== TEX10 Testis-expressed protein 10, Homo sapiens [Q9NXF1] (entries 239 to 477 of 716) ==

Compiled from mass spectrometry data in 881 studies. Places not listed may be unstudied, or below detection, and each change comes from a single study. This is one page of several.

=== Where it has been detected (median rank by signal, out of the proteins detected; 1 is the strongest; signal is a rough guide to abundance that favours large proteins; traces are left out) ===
CHME3 cells; no. 1700 of 3800 (1 study)
SW620 cells; no. 2300 of 6700 (4 studies, 1100 to 3000)
KG-1 cells; no. 2200 of 6000 (1 study)
stem cell-derived islets; no. 1900 of 4700 (1 study)
iPSC-derived cardiomyocyte differentiation culture; no. 1900 of 4400 (1 study)
SW1710 cells; no. 1400 of 2500 (1 study)
ERα-CALUX cells; no. 2000 of 4700 (1 study)
ARPE-19 cells; no. 2300 of 6600 (2 studies, 1300 to 3300)
HFFF2 cells; no. 2300 of 6700 (1 study)
limbal epithelial stem cells; no. 1800 of 4100 (1 study)
2102Ep cells; no. 1600 of 3200 (1 study)
NCI-H1568 cells; no. 2400 of 7200 (1 study)
ME-1 cells; no. 2200 of 5800 (1 study)
HFFF-TERT fibroblasts (Homo sapiens with Human betaherpesvirus 5); no. 2400 of 7000 (2 studies, 1900 to 2900)
cultured adipocytes; no. 2300 of 6000 (1 study)
T47D cells; no. 2200 of 5600 (3 studies, 1400 to 3000)
MRC-5 cells; no. 2000 of 4700 (2 studies, 1900 to 2100)
SK-MEL-239 cells; no. 2000 of 4700 (1 study)
anterior lens capsule; no. 2200 of 5500 (1 study)
HSC-6 cells; no. 1700 of 3200 (1 study)
enteroids; no. 2300 of 6300 (1 study)
dermal fibroblasts; no. 2400 of 6400 (3 studies, 730 to 2400)
U937 cells; no. 2200 of 5400 (6 studies, 1200 to 3400)
WM239A cells; no. 2500 of 7200 (1 study)
skull bone marrow; no. 1900 of 4300 (1 study)
Calu-3 cells; no. 2500 of 7400 (2 studies, 2100 to 3000)
BT40 cells; no. 2000 of 4600 (1 study)
HCT-15 cells; no. 2200 of 5400 (1 study)
N/TERT keratinocytes; no. 2000 of 4700 (1 study)
LPS141 cells; no. 2400 of 6600 (1 study)
Flp-In 293 cells; no. 2600 of 7700 (1 study)
skeletal muscle myotubes; no. 1700 of 3300 (1 study)
mesangial cells; no. 2500 of 6800 (1 study)
NB4 cells; no. 2100 of 4900 (2 studies, 1900 to 2300)
CHLA-266 cells; no. 1600 of 2700 (1 study)
foreskin fibroblasts; no. 2600 of 7200 (1 study)
astrocytes; no. 2200 of 5600 (1 study)
A549-ACE2 cells (Homo sapiens with Severe acute respiratory syndrome coronavirus 2); no. 2300 of 5700 (3 studies, 1800 to 2500)
GP2d cells; no. 2400 of 6200 (1 study)
LNCaP AI cells; no. 2500 of 6700 (1 study)
IMR-32 cells; no. 1700 of 3200 (1 study)
KM12C cells; no. 2500 of 6800 (1 study)
kidney endothelial cells; no. 2800 of 8500 (1 study)
JSQ-3 cells; no. 1700 of 3300 (1 study)
PC-3 cells; no. 2300 of 5800 (10 studies, middle half 2000 to 2500)
THP-1 cells; no. 2200 of 5000 (14 studies, middle half 1700 to 2600)
bone marrow mesenchymal stromal cells; no. 2400 of 5800 (1 study)
induced hepatocytes; no. 2400 of 5900 (1 study)
ventricular zone; no. 1600 of 2600 (1 study)
glioblastoma cells; no. 2600 of 6800 (4 studies, 1900 to 3400)
Panc 10.05 cells; no. 2300 of 5500 (1 study)
H460 cells; no. 2200 of 4800 (2 studies, 1700 to 2600)
A549-ACE2 cells; no. 2400 of 5700 (3 studies, 1800 to 2500)
monocytes (Homo sapiens with Zika virus); no. 1700 of 2800 (1 study)
astrocytes (Homo sapiens with Human immunodeficiency virus 1 with Severe acute respiratory syndrome coronavirus 2); no. 2300 of 5600 (1 study)
THP-1 cells (Homo sapiens with Semliki Forest virus); no. 2200 of 4900 (1 study)
MV4-11 cells; no. 2600 of 6700 (5 studies, 1800 to 3600)
PNT1A cells; no. 2300 of 5300 (1 study)
glioma stem cells; no. 2600 of 7000 (3 studies, 1500 to 2800)
NLF cells; no. 1900 of 3600 (1 study)
SW480 cells; no. 2600 of 6900 (7 studies, 2100 to 3300)
lung endothelial cells; no. 2900 of 8500 (1 study)
astrocytes (Homo sapiens with Severe acute respiratory syndrome coronavirus 2); no. 2400 of 5600 (1 study)
HUVEC; no. 2700 of 7500 (4 studies, 1700 to 3000)
RT-112 cells; no. 1600 of 2600 (1 study)
OCI-AML2 cells; no. 2300 of 5200 (2 studies)
HUVEC-CS cells; no. 2400 of 5900 (1 study)
cancer cell lines; no. 2600 of 6900 (2 studies, 2200 to 3000)
UPMD2 cells; no. 1800 of 3200 (1 study)
cancer-associated fibroblasts; no. 2600 of 6700 (2 studies, 2500 to 2800)
monocytes; no. 1700 of 2800 (1 study)
MFM223 and MDA-MB-231 cells; no. 2700 of 6900 (1 study)
HepG2 cells; no. 2600 of 6400 (18 studies, middle half 1700 to 3000)
DU145 cells; no. 2500 of 6200 (2 studies, 1700 to 3300)
brain; no. 2400 of 5700 (2 studies, 1600 to 3200)
peripheral blood leukocytes; no. 2000 of 4100 (1 study)
A431/CCKBR cells; no. 1900 of 3500 (1 study)
DLD-1 cells; no. 2600 of 6600 (5 studies, 1600 to 3900)
Huh7 xenograft tumor (Homo sapiens with Mus musculus); no. 2100 of 4400 (1 study)
cortical neurons; no. 1500 of 2200 (1 study)
podocytes; no. 1700 of 2900 (1 study)
MDA-MB-231 cells; no. 2500 of 5900 (18 studies, middle half 2200 to 2800)
Patu-T cells; no. 1700 of 2800 (1 study)
DAOY cells; no. 2500 of 5900 (2 studies, 2200 to 2800)
H9 embryonic stem cells; no. 2200 of 4600 (1 study)
naive T cells; no. 2400 of 5400 (1 study)
Tig120 fibroblasts; no. 1900 of 3500 (1 study)
SUM159PT cells; no. 2400 of 5600 (5 studies, 1200 to 2900)
OV81.2 cells; no. 2800 of 7200 (1 study)
PL-21 cells; no. 2500 of 5700 (1 study)
SKM-1 cells; no. 2500 of 6000 (1 study)
cortical organoids; no. 2300 of 4900 (4 studies, 1000 to 2400)
VCaP cells; no. 2600 of 6300 (2 studies, 1500 to 3700)
MelJuSo cells; no. 2300 of 5000 (2 studies, 1300 to 3300)
germinal vesicle oocytes; no. 2600 of 6000 (1 study)
KURAMOCHI cells; no. 2400 of 5100 (1 study)
synovial fibroblasts; no. 2600 of 6000 (1 study)
synovial membrane; no. 2800 of 7000 (1 study)
A431 cells; no. 3000 of 8000 (2 studies, 2600 to 3300)
fibroblasts (Homo sapiens with human cytomegalovirus); no. 2700 of 6600 (1 study)
retinal pigment epithelium; no. 2800 of 7100 (1 study)
Caco-2 cells (Homo sapiens with Severe acute respiratory syndrome coronavirus 2); no. 2400 of 5200 (3 studies, 1200 to 2500)
HaCaT cells (Homo sapiens with Human alphaherpesvirus 1); no. 2500 of 5800 (1 study)
glioblastoma stem cells; no. 1800 of 2900 (2 studies, 1200 to 2400)
teratoma; no. 1900 of 3400 (1 study)
pluripotent stem cell-derived neurons; no. 2100 of 4100 (1 study)
EOL-1 cells; no. 2600 of 5900 (1 study)
SK-MEL-2 cells; no. 2700 of 6600 (1 study)
SKOV3-IP1 cells; no. 2700 of 6300 (1 study)
gingival fibroblasts (Homo sapiens with Human alphaherpesvirus 1); no. 2400 of 5200 (1 study)
RC-K8 cells; no. 3000 of 7800 (1 study)
LX-2 cells; no. 2900 of 7300 (2 studies, 2300 to 3500)
SQ20B cells; no. 1900 of 3200 (1 study)
H1299 cells; no. 2600 of 5900 (2 studies)
AC16 cells; no. 2700 of 6500 (2 studies, 2500 to 2900)
AMO-1 cells; no. 2400 of 5300 (1 study)
kidney organoids; no. 2100 of 3800 (2 studies, 2000 to 2100)
HCT116 cells; no. 2600 of 6000 (23 studies, middle half 2200 to 3000)
A549-ACE2 cells (Homo sapiens with Severe acute respiratory syndrome-related coronavirus); no. 2600 of 5700 (1 study)
ES-2 cells; no. 2400 of 4800 (1 study)
brain endothelial cells; no. 3100 of 8500 (1 study)
OVCAR-8 cells; no. 2700 of 6300 (2 studies, 2600 to 2800)
endothelial colony forming cells; no. 3100 of 8300 (1 study)
Hs 578T cells; no. 2600 of 5600 (2 studies, 2000 to 3100)
soleus muscle; no. 2600 of 5800 (1 study)
UPMM2 cells; no. 1900 of 3000 (1 study)
A549-hACE2 cells (Homo sapiens with Severe acute respiratory syndrome coronavirus 2); no. 2800 of 6700 (1 study)
GAMG cells; no. 2900 of 7000 (2 studies, 2500 to 3200)
CD34+ hematopoietic stem/progenitor cells; no. 2900 of 7000 (1 study)
cardiac endothelial cells; no. 3100 of 8400 (1 study)
blood outgrowth endothelial cells; no. 3100 of 8300 (1 study)
SW1463 cells; no. 3200 of 8600 (1 study)
A549-hACE2 cells; no. 2800 of 6700 (1 study)
pancreatic duct-like organoids; no. 2500 of 5200 (2 studies, 2300 to 2700)
cardiac microtissue; no. 2000 of 3300 (1 study)
HEK293 Flp-In cells; no. 3200 of 8400 (1 study)
cholangiocytes; no. 3000 of 7500 (1 study)
iPSC-derived retinal pigment epithelium; no. 3000 of 7600 (1 study)
NCI-H838 cells; no. 1900 of 3100 (1 study)
KG-1a cells; no. 2700 of 6000 (1 study)
LGG275 astrocytoma cells; no. 2500 of 5300 (1 study)
nasal mucosa; no. 2200 of 4000 (1 study)
KM12SM cells; no. 2800 of 6700 (1 study)
conventional CD4+ T cells; no. 1900 of 3000 (1 study)
LM2 cells; no. 3000 of 7400 (1 study)
NIH:OVCAR-3 cells; no. 2500 of 4900 (1 study)
T2 cells; no. 2400 of 4700 (1 study)
DKFZ-BT66 cells; no. 2700 of 5700 (1 study)
JHOC-5 cells; no. 2900 of 6900 (2 studies, 2900 to 3000)
SW480 and SW620 cells; no. 2100 of 3700 (1 study)
bone marrow plasma cells; no. 2500 of 4900 (2 studies, 2400 to 2500)
HFFF-TERT fibroblasts (Homo sapiens with human cytomegalovirus); no. 3000 of 7300 (1 study)
skin fibroblasts; no. 2500 of 4900 (4 studies, 2300 to 4800)
MOLT-4 cells; no. 2600 of 5600 (2 studies, 2300 to 3000)
iPSC-derived cortical neurons; no. 2600 of 5500 (2 studies, 2200 to 3000)
intrahepatic cholangiocarcinoma cell lines; no. 1800 of 2700 (1 study)
HPNE cells; no. 2500 of 4900 (1 study)
KGN cells; no. 2400 of 4600 (2 studies, 2100 to 2700)
regulatory T cells; no. 2000 of 3100 (1 study)
RPE1 cells; no. 2600 of 5100 (2 studies, 2300 to 2800)
SiHa cells (Homo sapiens with Human papillomavirus type 16); no. 2300 of 3900 (1 study)
intestinal epithelial cell monolayers; no. 2700 of 5500 (1 study)
HT-29 cells; no. 3100 of 7500 (5 studies, 500 to 3700)
neuroblastoma cells; no. 2200 of 3800 (1 study)
midbrain organoids; no. 2900 of 6300 (1 study)
HFF-1 cells; no. 2600 of 5400 (3 studies, 1800 to 4000)
U251 cells; no. 2900 of 6600 (2 studies, 2600 to 3300)
aortic endothelial cells; no. 3400 of 8600 (1 study)
endothelial cells; no. 2400 of 4300 (1 study)
U1 cells (Homo sapiens with Human immunodeficiency virus 1); no. 2900 of 6400 (1 study)
iPSC-derived midbrain progenitor cells; no. 3000 of 6700 (1 study)
SCaBER cells; no. 2700 of 5400 (1 study)
RCC4 cells; no. 2900 of 6300 (1 study)
HPAF-II cells; no. 2600 of 4900 (1 study)
pancreatic tumor; no. 3300 of 8200 (2 studies, 2800 to 3900)
kidney cortex; no. 2900 of 6200 (1 study)
GSC456 glioblastoma stem cells; no. 3100 of 7000 (1 study)
granulosa cells; no. 2600 of 5200 (2 studies, 2000 to 3300)
SK-OV-3 cells; no. 2600 of 4800 (1 study)
keratinocytes; no. 2300 of 4000 (2 studies, 2200 to 2400)
brain microvascular endothelial cells; no. 2600 of 4900 (5 studies, 2200 to 3200)
OCI-AML3 cells; no. 2400 of 4300 (3 studies, 2000 to 2600)
articular chondrocytes; no. 3200 of 7200 (1 study)
pelvis; no. 2700 of 5400 (1 study)
EBC-1 cells; no. 3100 of 7100 (1 study)
DKFZ-BT40 cells; no. 2800 of 5600 (1 study)
differentiated neurons; no. 2100 of 3200 (1 study)
Mono-Mac-6 cells; no. 2900 of 6000 (1 study)
MM6 cells; no. 2900 of 5900 (1 study)
vertebra; no. 2800 of 5700 (1 study)
dentate gyrus; no. 2600 of 4900 (1 study)
SCC61 cells; no. 2200 of 3300 (1 study)
placental villi; no. 2100 of 3200 (1 study)
memory T cells; no. 2800 of 5500 (1 study)
MNT-1 cells; no. 2900 of 5800 (2 studies, 2200 to 3500)
mesenchymal stem cells; no. 3100 of 6900 (2 studies, 2000 to 4300)
liver endothelial cells; no. 3500 of 8400 (1 study)
OVSAHO cells; no. 2700 of 5000 (1 study)
ovarian carcinoma; no. 2500 of 4400 (1 study)
exocrine pancreas; no. 2900 of 5800 (2 studies, 2000 to 3700)
MM.1S cells; no. 2900 of 5900 (7 studies, 2200 to 4200)
H4 cells; no. 2700 of 5100 (1 study)
BJ-5ta cells; no. 3100 of 6400 (1 study)
cardiac organoids; no. 2700 of 5100 (2 studies, 1800 to 3600)
HPB-ALL cells; no. 2200 of 3200 (1 study)
CD8+ CAR-T cells; no. 3100 of 6400 (1 study)
BT-474 cells; no. 2900 of 5600 (3 studies, 1500 to 3100)
iPSC-derived dopaminergic neurons; no. 3600 of 8800 (1 study)
QBI-293 cells; no. 3200 of 7000 (1 study)
colon organoids; no. 3400 of 7500 (1 study)
H441 cells; no. 3400 of 7700 (2 studies, 3300 to 3500)
pancreatic islets; no. 3000 of 5800 (2 studies, 2700 to 3300)
CuFi-5 cells; no. 2400 of 3700 (1 study)
Panc-1 cells; no. 3200 of 6800 (4 studies, 2900 to 4000)
urothelial cells; no. 3400 of 7500 (1 study)
blood neutrophils; no. 2500 of 4100 (2 studies, 1600 to 3400)
IGROV1 cells; no. 2800 of 5200 (1 study)
jejunal enteroids; no. 3200 of 6700 (1 study)
prostate cancer organoids; no. 3300 of 7100 (1 study)
THP-1 macrophages; no. 2900 of 5600 (4 studies, 1000 to 4300)
adrenal gland; no. 3300 of 6900 (2 studies)
urothelial cells (Homo sapiens with BK polyomavirus); no. 3400 of 7500 (1 study)
umbilical vein endothelial cells; no. 3000 of 5900 (3 studies, 2000 to 3800)
CCRF-CEM cells; no. 2400 of 3600 (1 study)
craniopharyngioma; no. 2400 of 3600 (1 study)
Ewing sarcoma cells; no. 3400 of 7300 (1 study)
SW1990 cells; no. 3400 of 7000 (1 study)
colon cancer cells; no. 3200 of 6100 (1 study)
AsPC-1 cells; no. 3300 of 6700 (1 study)
iPSC-derived microglia; no. 3400 of 6700 (2 studies, 2500 to 4200)
HBEC3-KT cells; no. 2800 of 4600 (1 study)
skull; no. 2900 of 5100 (1 study)
HEL cells; no. 3000 of 5500 (1 study)
bone marrow stromal stem cells; no. 2500 of 3700 (1 study)
SK-HEP-1 cells; no. 2500 of 3600 (1 study)
pancreas; no. 3000 of 5400 (2 studies, 3000 to 3100)
T cells; no. 3000 of 5100 (3 studies, 2500 to 3400)
aortic smooth muscle cells; no. 3000 of 5300 (1 study)
K029A cells; no. 3400 of 6600 (1 study)